## Xenopus laevis plk1 – Serine/threonine-protein kinase PLK1 [P70032]

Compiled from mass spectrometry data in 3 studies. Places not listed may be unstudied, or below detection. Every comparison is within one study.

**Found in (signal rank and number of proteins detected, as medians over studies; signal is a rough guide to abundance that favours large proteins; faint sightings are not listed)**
• oocytes [no. 2300 of 5100 (1 study)]

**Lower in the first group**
• Polk depletion vs mock depletion, on UV-C treated sperm chromatin — chromatin-bound proteins from sperm chromatin incubated in Xenopus laevis egg extract — 1.8× (n=4)

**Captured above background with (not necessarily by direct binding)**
• SCAI-N antibody pull-down vs control IgG — antibody pull-downs from Xenopus laevis egg extract — 7.4× (n=4)